Homo sapiens HNRNPCL4 Heterogeneous nuclear ribonucleoprotein C-like 4

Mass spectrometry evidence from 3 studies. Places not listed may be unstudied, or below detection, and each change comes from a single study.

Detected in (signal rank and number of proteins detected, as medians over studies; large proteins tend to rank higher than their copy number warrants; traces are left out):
- OCI cells; rank 870 of 2600 (1 study)
- T24 cells; rank 3400 of 5700 (1 study)
- cervical squamous cell carcinoma cells; rank 4400 of 6300 (1 study)